Spmip5, Sperm-associated microtubule inner protein 5 in Mus musculus [Q9CQT6]

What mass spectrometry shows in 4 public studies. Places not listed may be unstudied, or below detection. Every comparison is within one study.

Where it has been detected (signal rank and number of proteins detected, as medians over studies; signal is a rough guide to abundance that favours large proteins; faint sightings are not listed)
- sperm: #1300 of 4600 (2 studies, 900 to 1800)
- testis: #3700 of 8400 (1 study)

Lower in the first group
- sperm from the cauda epididymis of 8-week-old male mice | Tmem232 knockout vs wild type | 3.5-fold (n=3)